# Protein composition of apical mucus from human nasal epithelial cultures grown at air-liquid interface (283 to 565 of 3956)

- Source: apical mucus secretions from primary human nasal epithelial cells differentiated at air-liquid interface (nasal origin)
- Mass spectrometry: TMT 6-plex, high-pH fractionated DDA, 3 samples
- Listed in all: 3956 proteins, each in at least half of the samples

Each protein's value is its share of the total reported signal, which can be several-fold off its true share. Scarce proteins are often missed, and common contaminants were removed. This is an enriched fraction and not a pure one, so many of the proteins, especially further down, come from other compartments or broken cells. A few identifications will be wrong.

| rank | gene name | description | share (ppm) | known location |
| --- | --- | --- | --- | --- |
| 283 | CTTN | Src substrate cortactin | 410 | cytoplasm and cytoskeleton |
| 284 | ALDH1B1 | Aldehyde dehydrogenase X, mitochondrial | 410 | mitochondrion |
| 285 | STK24 | Serine/threonine-protein kinase 24 | 410 | cytoplasm and nucleus |
| 286 | ARHGDIA | Rho GDP-dissociation inhibitor 1 | 400 | cytoplasm |
| 287 | MYO1C | Unconventional myosin-Ic | 400 | cytoplasm and nucleus |
| 288 | SORD | Sorbitol dehydrogenase | 400 | mitochondrion and cell projection |
| 289 | HSPD1 | 60 kDa heat shock protein, mitochondrial | 400 | mitochondrion |
| 290 | RAB13 | Ras-related protein Rab-13 | 400 | cell membrane and cytoplasmic vesicle membrane |
| 291 | CD109 | CD109 antigen | 400 | cell membrane |
| 292 | DSG2 | Desmoglein-2 | 400 | cell membrane and cell junction |
| 293 | GNA13 | Guanine nucleotide-binding protein subunit alpha-13 | 390 | cell membrane and melanosome |
| 294 | TAGLN2 | Transgelin-2 | 390 |  |
| 295 | PRSS8 | Prostasin | 390 | cell membrane and secreted |
| 296 | STXBP2 | Syntaxin-binding protein 2 | 380 |  |
| 297 | TGM2 | Protein-glutamine gamma-glutamyltransferase 2 | 380 | cytoplasm and cytosol |
| 298 | EIF4A1 | Eukaryotic initiation factor 4A-I | 380 | cytoplasm and perinuclear region |
| 299 | GSS | Glutathione synthetase | 380 |  |
| 300 | ADAM9 | Disintegrin and metalloproteinase domain-containing protein 9 | 370 | cell membrane and secreted |
| 301 | AKR1B10 | Aldo-keto reductase family 1 member B10 | 370 | lysosome and secreted |
| 302 | MVP | Major vault protein | 370 | cytoplasm and nucleus |
| 303 | EEF1G | Elongation factor 1-gamma | 370 |  |
| 304 | STIP1 | Stress-induced-phosphoprotein 1 | 370 | cytoplasm and nucleus |
| 305 | PFKP | ATP-dependent 6-phosphofructokinase, platelet type | 360 | cytoplasm |
| 306 | TSPAN1 | Tetraspanin-1 | 360 | cell membrane and lysosome |
| 307 | GALNT2 | Polypeptide N-acetylgalactosaminyltransferase 2 | 360 | Golgi and secreted |
| 308 | PAM | Peptidyl-glycine alpha-amidating monooxygenase | 360 | cytoplasmic vesicle and secretory vesicle membrane |
| 309 | NAMPT | Nicotinamide phosphoribosyltransferase | 360 | nucleus and cytoplasm |
| 310 | SLC25A5 | ADP/ATP translocase 2 | 360 | mitochondrion and membrane |
| 311 | MSLN | Mesothelin | 360 | cell membrane and Golgi |
| 312 | MYL6 | Myosin light polypeptide 6 | 350 |  |
| 313 | DAG1 | Dystroglycan 1 | 350 | secreted and extracellular space |
| 314 | RAB1A | Ras-related protein Rab-1A | 350 | Golgi and endoplasmic reticulum |
| 315 | NUCB2 | Nucleobindin-2 | 350 | Golgi and membrane |
| 316 | HK1 | Hexokinase-1 | 350 | mitochondrion and cytoplasm |
| 317 | RAB35 | Ras-related protein Rab-35 | 350 | cell membrane and membrane |
| 318 | PYGB | Glycogen phosphorylase, brain form | 350 |  |
| 319 | ARPC2 | Actin-related protein 2/3 complex subunit 2 | 340 | cytoplasm and cytoskeleton |
| 320 | TMC4 | Voltage-gated chloride channel TMC4 | 340 | membrane |
| 321 | NIBAN2 | Protein Niban 2 | 340 | cytoplasm and cytosol |
| 322 | VDAC2 | Non-selective voltage-gated ion channel VDAC2 | 340 | mitochondrion and membrane |
| 323 | CAPN2 | Calpain-2 catalytic subunit | 340 | cytoplasm and cell membrane |
| 324 | CTSH | Pro-cathepsin H | 340 | lysosome |
| 325 | A0A3Q1N072 | VWFD domain-containing protein | 330 |  |
| 326 | CTSA | Lysosomal protective protein | 330 | lysosome |
| 327 | FABP5 | Fatty acid-binding protein 5 | 330 | cytoplasm and nucleus |
| 328 | CTSL | Procathepsin L | 330 | lysosome and apical cell membrane |
| 329 | PSME1 | Proteasome activator complex subunit 1 | 330 |  |
| 330 | HMGB1 | High mobility group protein B1 | 330 | nucleus and chromosome |
| 331 | EHD2 | EH domain-containing protein 2 | 330 | cell membrane and membrane |
| 332 | LAMC2 | Laminin subunit gamma 2 | 330 |  |
| 333 | JUP | Junction plakoglobin | 330 | cell junction and adherens junction |
| 334 | EIF4A2 | Eukaryotic initiation factor 4A-II | 330 |  |
| 335 | CLN5 | Bis(monoacylglycero)phosphate synthase CLN5 | 320 | lysosome and membrane |
| 336 | ATP5F1A | ATP synthase F(1) complex subunit alpha, mitochondrial | 320 | mitochondrion and cell membrane |
| 337 | RAB8B | Ras-related protein Rab-8B | 320 | cell membrane and cytoplasmic vesicle |
| 338 | GANAB | Neutral alpha-glucosidase AB | 320 | endoplasmic reticulum and Golgi |
| 339 | LGALS1 | Galectin-1 | 320 | secreted and extracellular space |
| 340 | CDC42 | Cell division control protein 42 homolog | 320 | cell membrane and cytoplasm |
| 341 | CDH1 | Cadherin-1 | 320 | cell junction and adherens junction |
| 342 | GNB4 | Guanine nucleotide-binding protein subunit beta-4 | 320 |  |
| 343 | PLAU | Urokinase-type plasminogen activator | 320 | secreted |
| 344 | GPC1 | Glypican-1 | 320 | cell membrane and endosome |
| 345 | RHOC | Rho-related GTP-binding protein RhoC | 310 | cell membrane and cleavage furrow |
| 346 | SLC44A2 | Choline transporter-like protein 2 | 310 | cell membrane and mitochondrion |
| 347 | GLO1 | Lactoylglutathione lyase | 310 |  |
| 348 | VCAN | Versican core protein | 310 | secreted and extracellular space |
| 349 | PEBP1 | Phosphatidylethanolamine-binding protein 1 | 310 | cytoplasm |
| 350 | HNRNPC | Heterogeneous nuclear ribonucleoproteins C1/C2 | 310 | nucleus |
| 351 | SET | Protein SET | 310 | cytoplasm and cytosol |
| 352 | CBR1 | Carbonyl reductase [NADPH] 1 | 310 | cytoplasm |
| 353 | GNA11 | Guanine nucleotide-binding protein subunit alpha-11 | 310 | cell membrane and cytoplasm |
| 354 | STK26 | Serine/threonine-protein kinase 26 | 310 | cytoplasm and Golgi |
| 355 | SLC25A6 | ADP/ATP translocase 3 | 310 | mitochondrion and membrane |
| 356 | TPPP3 | Tubulin polymerization-promoting protein family member 3 | 310 | cytoplasm and cytoskeleton |
| 357 | BASP1 | Brain acid soluble protein 1 | 310 | cell membrane and cell projection |
| 358 | CCT8 | T-complex protein 1 subunit theta | 300 | cytoplasm and cytoskeleton |
| 359 | CAST | Calpastatin | 300 |  |
| 360 | FUT3 | 3-galactosyl-N-acetylglucosaminide 4-alpha-L-fucosyltransferase FUT3 | 300 | Golgi |
| 361 | MMP2 | 72 kDa type IV collagenase | 300 | secreted and extracellular space |
| 362 | PPA1 | Inorganic pyrophosphatase | 300 | cytoplasm |
| 363 | HSPA9 | Stress-70 protein, mitochondrial | 300 | mitochondrion and nucleus |
| 364 | GNAQ | Guanine nucleotide-binding protein G(q) subunit alpha | 300 | cell membrane and Golgi |
| 365 | CNP | 2',3'-cyclic-nucleotide 3'-phosphodiesterase | 300 | membrane and melanosome |
| 366 | PSMA3 | Proteasome subunit alpha type-3 | 300 | cytoplasm and nucleus |
| 367 | TXNRD1 | Thioredoxin reductase 1, cytoplasmic | 290 | cytoplasm and nucleus |
| 368 | HDGF | Hepatoma-derived growth factor | 290 | nucleus and cytoplasm |
| 369 | TARS1 | Threonine--tRNA ligase 1, cytoplasmic | 290 | cytoplasm |
| 370 | GSR | Glutathione reductase, mitochondrial | 290 | mitochondrion and cytoplasm |
| 371 | PABPC1 | Polyadenylate-binding protein 1 | 290 | cytoplasm and stress granule |
| 372 | CHL1 | Neural cell adhesion molecule L1-like protein | 290 | cell membrane and secreted |
| 373 | TIMP2 | Metalloproteinase inhibitor 2 | 290 | secreted |
| 374 | ARPC1B | Actin-related protein 2/3 complex subunit 1B | 290 | cytoplasm and cytoskeleton |
| 375 | VDAC1 | Non-selective voltage-gated ion channel VDAC1 | 290 | mitochondrion and cell membrane |
| 376 | NPM1 | Nucleophosmin | 280 | nucleus and nucleolus |
| 377 | HNRNPA2B1 | Heterogeneous nuclear ribonucleoproteins A2/B1 | 280 | nucleus and nucleoplasm |
| 378 | AARS1 | Alanine--tRNA ligase, cytoplasmic | 280 | cytoplasm and nucleus |
| 379 | ST6GAL1 | Beta-galactoside alpha-2,6-sialyltransferase 1 | 280 | Golgi and secreted |
| 380 | YES1 | Tyrosine-protein kinase Yes | 280 | cell membrane and cytoplasm |
| 381 | MDH2 | Malate dehydrogenase, mitochondrial | 280 | mitochondrion |
| 382 | FAT2 | Protocadherin Fat 2 | 280 | cell membrane and cell junction |
| 383 | MIF | Macrophage migration inhibitory factor | 280 | secreted and cytoplasm |
| 384 | PRDX3 | Thioredoxin-dependent peroxide reductase, mitochondrial | 280 | mitochondrion and cytoplasm |
| 385 | CLIC6 | Chloride intracellular channel protein 6 | 280 | cytoplasm and cell membrane |
| 386 | GCNT3 | Beta-1,3-galactosyl-O-glycosyl-glycoprotein beta-1,6-N-acetylglucosaminyltransferase 3 | 280 | Golgi |
| 387 | ATP5F1B | ATP synthase F(1) complex subunit beta, mitochondrial | 280 | mitochondrion |
| 388 | ARF3 | ADP-ribosylation factor 3 | 270 | Golgi and cytoplasm |
| 389 | HNRNPU | Heterogeneous nuclear ribonucleoprotein U | 270 | nucleus and chromosome |
| 390 | NCKAP1 | Nck-associated protein 1 | 270 | cell membrane and cell projection |
| 391 | NHERF2 | Na(+)/H(+) exchange regulatory cofactor NHE-RF2 | 270 | endomembrane system and nucleus |
| 392 | PSMA1 | Proteasome subunit alpha type-1 | 270 | cytoplasm and nucleus |
| 393 | PSMA4 | Proteasome subunit alpha type-4 | 270 | cytoplasm and nucleus |
| 394 | SLC25A4 | ADP/ATP translocase 1 | 270 | mitochondrion and membrane |
| 395 | B3GNT7 | UDP-GlcNAc:betaGal beta-1,3-N-acetylglucosaminyltransferase 7 | 270 | Golgi |
| 396 | CEACAM1 | Cell adhesion molecule CEACAM1 | 270 | cell membrane and lateral cell membrane |
| 397 | PSMD3 | 26S proteasome non-ATPase regulatory subunit 3 | 260 |  |
| 398 | GNS | N-acetylglucosamine-6-sulfatase | 260 | lysosome |
| 399 | CAPN1 | Calpain-1 catalytic subunit | 260 | cytoplasm and cell membrane |
| 400 | VSTM2L | V-set and transmembrane domain-containing protein 2-like protein | 260 |  |
| 401 | RALA | Ras-related protein Ral-A | 260 | cell membrane and cleavage furrow |
| 402 | HNRNPD | Heterogeneous nuclear ribonucleoprotein D0 | 260 | nucleus and cytoplasm |
| 403 | PRDX6 | Peroxiredoxin-6 | 260 | cytoplasm and lysosome |
| 404 | TPT1 | Translationally-controlled tumor protein | 260 | cytoplasm |
| 405 | TNFSF13B | Tumor necrosis factor ligand superfamily member 13B | 260 | cell membrane and secreted |
| 406 | CD9 | CD9 antigen | 260 | cell membrane and membrane |
| 407 | PREP | Prolyl endopeptidase | 250 | cytoplasm |
| 408 | FUT6 | 4-galactosyl-N-acetylglucosaminide 3-alpha-L-fucosyltransferase FUT6 | 250 | Golgi and secreted |
| 409 | AHCY | Adenosylhomocysteinase | 250 | cytoplasm and melanosome |
| 410 | CTSS | Cathepsin S | 250 | lysosome and secreted |
| 411 | GLUL | Glutamine synthetase | 250 | cytoplasm and cytosol |
| 412 | CLIC4 | Chloride intracellular channel protein 4 | 250 | cytoplasm and cytoskeleton |
| 413 | MET | Hepatocyte growth factor receptor | 250 | membrane and secreted |
| 414 | LSR | Lipolysis-stimulated lipoprotein receptor | 250 | cell membrane and cell junction |
| 415 | GLB1 | Beta-galactosidase | 250 | lysosome and cytoplasm |
| 416 | CCDC80 | Coiled-coil domain-containing protein 80 | 250 | secreted and extracellular space |
| 417 | LASP1 | LIM and SH3 domain protein 1 | 250 | cytoplasm and cell cortex |
| 418 | CYFIP1 | Cytoplasmic FMR1-interacting protein 1 | 250 | cytoplasm and perinuclear region |
| 419 | SERPINB2 | Plasminogen activator inhibitor 2 | 250 | cytoplasm and secreted |
| 420 | LMNB2 | Lamin-B2 | 250 | nucleus |
| 421 | EIF3A | Eukaryotic translation initiation factor 3 subunit A | 240 | cytoplasm |
| 422 | S100A4 | Protein S100-A4 | 240 | secreted and nucleus |
| 423 | FUCA2 | Plasma alpha-L-fucosidase | 240 | secreted |
| 424 | CCT5 | T-complex protein 1 subunit epsilon | 240 | cytoplasm and cytoskeleton |
| 425 | SIAE | Sialate O-acetylesterase | 240 | lysosome and cytoplasm |
| 426 | ADH5 | Alcohol dehydrogenase class-3 | 240 | cytoplasm |
| 427 | KTN1 | Kinectin | 240 | endoplasmic reticulum |
| 428 | CAPS | Calcyphosin | 240 | cytoplasm |
| 429 | CPE | Carboxypeptidase E | 240 | cytoplasmic vesicle and secretory vesicle |
| 430 | KPNB1 | Importin subunit beta-1 | 230 | cytoplasm and nucleus |
| 431 | ADH1C | Alcohol dehydrogenase 1C | 230 | cytoplasm |
| 432 | FSCN1 | Fascin | 230 | cytoplasm and cytosol |
| 433 | DPP4 | Dipeptidyl peptidase 4 | 230 | secreted and cell membrane |
| 434 | IVL | Involucrin | 230 | cytoplasm |
| 435 | VTCN1 | V-set domain-containing T-cell activation inhibitor 1 | 230 | cell membrane |
| 436 | TXNDC17 | Thioredoxin domain-containing protein 17 | 230 | cytoplasm |
| 437 | CPD | Carboxypeptidase D | 230 | cell membrane |
| 438 | CMPK1 | UMP-CMP kinase | 230 | nucleus and cytoplasm |
| 439 | ANXA11 | Annexin A11 | 230 | cytoplasm and melanosome |
| 440 | FBLN1 | Fibulin-1 | 230 | secreted and extracellular space |
| 441 | PSMA7 | Proteasome subunit alpha type-7 | 230 | cytoplasm and nucleus |
| 442 | FREM2 | FRAS1-related extracellular matrix protein 2 | 230 | cell membrane |
| 443 | LIPA | Lysosomal acid lipase/cholesteryl ester hydrolase | 230 | lysosome |
| 444 | TSG101 | Tumor susceptibility gene 101 protein | 230 | cytoplasm and early endosome membrane |
| 445 | RPL3 | Large ribosomal subunit protein uL3 | 230 | nucleus and nucleolus |
| 446 | CHMP2A | Charged multivesicular body protein 2a | 230 | late endosome membrane and nucleus |
| 447 | TGFB2 | Transforming growth factor beta-2 proprotein | 230 | secreted and extracellular space |
| 448 | ATP1B1 | Sodium/potassium-transporting ATPase subunit beta-1 | 230 | cell membrane and apical cell membrane |
| 449 | TAOK1 | Serine/threonine-protein kinase TAO1 | 230 | cytoplasm |
| 450 | MYO6 | Unconventional myosin-VI | 220 | Golgi and nucleus |
| 451 | ACO2 | Aconitate hydratase, mitochondrial | 220 | mitochondrion |
| 452 | COPA | Coatomer subunit alpha | 220 | cytoplasm and Golgi |
| 453 | LOXL2 | Lysyl oxidase homolog 2 | 220 | secreted and extracellular space |
| 454 | GOT1 | Aspartate aminotransferase, cytoplasmic | 220 | cytoplasm |
| 455 | F3 | Tissue factor | 220 | membrane and secreted |
| 456 | DLD | Dihydrolipoyl dehydrogenase, mitochondrial | 220 | mitochondrion and nucleus |
| 457 | RAN | GTP-binding nuclear protein Ran | 220 | nucleus and cytoplasm |
| 458 | RPL4 | Large ribosomal subunit protein uL4 | 220 | cytoplasm |
| 459 | FTH1 | Ferritin heavy chain | 220 | cytoplasm and lysosome |
| 460 | ITGB1 | Integrin beta-1 | 220 | cell membrane and cell projection |
| 461 | SDCBP | Syntenin-1 | 220 | cell junction and focal adhesion |
| 462 | GUSB | Beta-glucuronidase | 220 | lysosome |
| 463 | COL12A1 | Collagen alpha-1(XII) chain | 210 | secreted and extracellular space |
| 464 | PRKCSH | Glucosidase 2 subunit beta | 210 | endoplasmic reticulum |
| 465 | EPPK1 | Epiplakin | 210 | cytoplasm and cytoskeleton |
| 466 | LAMA5 | Laminin subunit alpha-5 | 210 | secreted and extracellular space |
| 467 | H1-0 | Histone H1.0 | 210 | nucleus and chromosome |
| 468 | CD63 | CD63 antigen | 210 | cell membrane and lysosome |
| 469 | AK1 | Adenylate kinase isoenzyme 1 | 210 | cytoplasm |
| 470 | HADHA | Trifunctional enzyme subunit alpha, mitochondrial | 210 | mitochondrion |
| 471 | CHMP2B | Charged multivesicular body protein 2b | 210 | cytoplasm and cytosol |
| 472 | LAMB1 | Laminin subunit beta-1 | 210 | secreted and extracellular space |
| 473 | TINAGL1 | Tubulointerstitial nephritis antigen-like | 210 | secreted |
| 474 | NRP2 | Neuropilin-2 | 210 | membrane and secreted |
| 475 | FH | Fumarate hydratase, mitochondrial | 210 | mitochondrion and cytoplasm |
| 476 | ALDH3B1 | Aldehyde dehydrogenase family 3 member B1 | 210 | cell membrane |
| 477 | GPNMB | Transmembrane glycoprotein NMB | 200 | cell membrane and melanosome membrane |
| 478 | ATP6AP2 | Renin receptor | 200 | endoplasmic reticulum and lysosome |
| 479 | MANBA | Beta-mannosidase | 200 | lysosome |
| 480 | RPS4X | Small ribosomal subunit protein eS4, X isoform | 200 | cytoplasm and nucleus |
| 481 | CTNNB1 | Catenin beta-1 | 200 | cytoplasm and nucleus |
| 482 | FCGBP | IgGFc-binding protein | 200 | secreted |
| 483 | TCP1 | T-complex protein 1 subunit alpha | 200 | cytoplasm and cytosol |
| 484 | GALNT4 | Polypeptide N-acetylgalactosaminyltransferase 4 | 200 | Golgi |
| 485 | A0A3Q1LL35 | Uncharacterized protein | 200 |  |
| 486 | AP2B1 | AP-2 complex subunit beta | 200 | cell membrane and membrane |
| 487 | PLIN3 | Perilipin-3 | 200 | lipid droplet and endosome membrane |
| 488 | GNA14 | Guanine nucleotide-binding protein subunit alpha-14 | 200 |  |
| 489 | HNRNPM | Heterogeneous nuclear ribonucleoprotein M | 200 | nucleus and nucleolus |
| 490 | VPS4B | Vacuolar protein sorting-associated protein 4B | 200 | late endosome membrane |
| 491 | FLNC | Filamin-C | 200 | cytoplasm and membrane |
| 492 | PPP2R1A | Serine/threonine-protein phosphatase 2A 65 kDa regulatory subunit A alpha isoform | 200 | cytoplasm and nucleus |
| 493 | EPRS1 | Bifunctional glutamate/proline--tRNA ligase | 200 | cytoplasm and cytosol |
| 494 | CRABP2 | Cellular retinoic acid-binding protein 2 | 200 | cytoplasm and endoplasmic reticulum |
| 495 | PDCD10 | Programmed cell death protein 10 | 200 | cytoplasm and Golgi |
| 496 | CPNE3 | Copine-3 | 200 | nucleus and cytoplasm |
| 497 | APLP2 | Amyloid beta precursor like protein 2 | 200 | cell membrane and nucleus |
| 498 | NQO1 | NAD(P)H dehydrogenase [quinone] 1 | 200 | cytoplasm and cytosol |
| 499 | SERPING1 | Plasma protease C1 inhibitor | 190 | secreted |
| 500 | CCT2 | T-complex protein 1 subunit beta | 190 | cytoplasm |
| 501 | ZG16B | Pancreatic adenocarcinoma up-regulated factor | 190 | secreted and cytoplasm |
| 502 | RAB11B | Ras-related protein Rab-11B | 190 | recycling endosome membrane and cytoplasmic vesicle |
| 503 | XRCC6 | X-ray repair cross-complementing protein 6 | 190 | nucleus and chromosome |
| 504 | DPP7 | Dipeptidyl peptidase 2 | 190 | lysosome and cytoplasmic vesicle |
| 505 | RAB14 | Ras-related protein Rab-14 | 190 | recycling endosome and early endosome membrane |
| 506 | HNRNPA1 | Heterogeneous nuclear ribonucleoprotein A1 | 190 | nucleus and cytoplasm |
| 507 | SPTBN2 | Spectrin beta chain, non-erythrocytic 2 | 190 | cytoplasm and cytoskeleton |
| 508 | TACSTD2 | Tumor-associated calcium signal transducer 2 | 190 | membrane |
| 509 | GARS1 | Glycine--tRNA ligase | 190 | cytoplasm and cell projection |
| 510 | SWAP70 | Switch-associated protein 70 | 190 | cytoplasm and cell membrane |
| 511 | PDLIM1 | PDZ and LIM domain protein 1 | 190 | cytoplasm and cytoskeleton |
| 512 | CCT7 | T-complex protein 1 subunit eta | 190 | cytoplasm |
| 513 | RAB5C | Ras-related protein Rab-5C | 190 | cell membrane and early endosome membrane |
| 514 | AKR1B1 | Aldo-keto reductase family 1 member B1 | 190 | cytoplasm |
| 515 | XRCC5 | X-ray repair cross-complementing protein 5 | 190 | nucleus and nucleolus |
| 516 | LAP3 | Cytosol aminopeptidase | 190 | cytoplasm |
| 517 | LAMC1 | Laminin subunit gamma-1 | 180 | secreted and extracellular space |
| 518 | COPB2 | Coatomer subunit beta' | 180 | cytoplasm and cytosol |
| 519 | PTPRJ | Receptor-type tyrosine-protein phosphatase eta | 180 | cell membrane and cell projection |
| 520 | GGT1 | Glutathione hydrolase 1 proenzyme | 180 | cell membrane |
| 521 | KIF5B | Kinesin-1 heavy chain | 180 | cytoplasm and cytoskeleton |
| 522 | SSB | Lupus La protein | 180 | nucleus |
| 523 | RPS3 | Small ribosomal subunit protein uS3 | 180 | cytoplasm and nucleus |
| 524 | KLK10 | Kallikrein-10 | 180 | secreted |
| 525 | HYOU1 | Hypoxia up-regulated protein 1 | 180 | endoplasmic reticulum |
| 526 | CHMP4B | Charged multivesicular body protein 4b | 180 | cytoplasm and cytosol |
| 527 | RNPEP | Aminopeptidase B | 180 | secreted |
| 528 | CILP | Cartilage intermediate layer protein 1 | 180 | secreted and extracellular space |
| 529 | SND1 | Staphylococcal nuclease domain-containing protein 1 | 180 | cytoplasm and nucleus |
| 530 | MAT2A | S-adenosylmethionine synthase isoform type-2 | 180 |  |
| 531 | RPL6 | Large ribosomal subunit protein eL6 | 180 | cytoplasm and cytosol |
| 532 | TNFAIP2 | Tumor necrosis factor alpha-induced protein 2 | 180 |  |
| 533 | GMDS | GDP-mannose 4,6 dehydratase | 180 |  |
| 534 | TES | Testin | 180 | cytoplasm and cell junction |
| 535 | CPM | Carboxypeptidase M | 180 | cell membrane |
| 536 | RPS6 | Small ribosomal subunit protein eS6 | 170 | cytoplasm and nucleus |
| 537 | LAMP1 | Lysosome-associated membrane glycoprotein 1 | 170 | lysosome and endosome membrane |
| 538 | CAPG | Macrophage-capping protein | 170 | nucleus and cytoplasm |
| 539 | TPP1 | Tripeptidyl-peptidase 1 | 170 | lysosome and melanosome |
| 540 | RAB5B | Ras-related protein Rab-5B | 170 | cell membrane and early endosome membrane |
| 541 | HEBP2 | Heme-binding protein 2 | 170 | cytoplasm and mitochondrion |
| 542 | DHX9 | ATP-dependent RNA helicase A | 170 | nucleus and nucleoplasm |
| 543 | TP53I3 | Quinone oxidoreductase PIG3 | 170 |  |
| 544 | CTSV | Cathepsin L2 | 170 | lysosome |
| 545 | TRAP1 | Heat shock protein 75 kDa, mitochondrial | 170 | mitochondrion |
| 546 | CAPNS1 | Calpain small subunit 1 | 170 | cytoplasm and cell membrane |
| 547 | CANT1 | Soluble calcium-activated nucleotidase 1 | 170 | endoplasmic reticulum and Golgi |
| 548 | PSME2 | Proteasome activator complex subunit 2 | 170 |  |
| 549 | RAB7A | Ras-related protein Rab-7a | 170 | cytoplasmic vesicle and phagosome membrane |
| 550 | CD14 | Monocyte differentiation antigen CD14 | 170 | cell membrane and secreted |
| 551 | CCT4 | T-complex protein 1 subunit delta | 170 | cytoplasm and melanosome |
| 552 | UPK3BL1 | Uroplakin-3b-like protein 1 | 170 | membrane |
| 553 | KLK11 | Kallikrein-11 | 170 | secreted and Golgi |
| 554 | RAB3D | Ras-related protein Rab-3D | 170 | cell membrane |
| 555 | YARS1 | Tyrosine--tRNA ligase, cytoplasmic | 170 | cytoplasm and nucleus |
| 556 | KRAS | GTPase KRas | 170 | cell membrane and endomembrane system |
| 557 | PSMB1 | Proteasome subunit beta type-1 | 170 | cytoplasm and nucleus |
| 558 | HNRNPCL1 | Heterogeneous nuclear ribonucleoprotein C-like 1 | 170 | nucleus |
| 559 | SYNCRIP | Heterogeneous nuclear ribonucleoprotein Q | 170 | cytoplasm and microsome |
| 560 | MAP2K1 | Dual specificity mitogen-activated protein kinase kinase 1 | 170 | cytoplasm and cytoskeleton |
| 561 | FAP | Prolyl endopeptidase FAP | 160 | cell surface and cell membrane |
| 562 | APOD | Apolipoprotein D | 160 | secreted |
| 563 | PSMA6 | Proteasome subunit alpha type-6 | 160 | cytoplasm and nucleus |
| 564 | TCN2 | Transcobalamin-2 | 160 | secreted |
| 565 | RPL7 | Large ribosomal subunit protein uL30 | 160 | cytoplasm |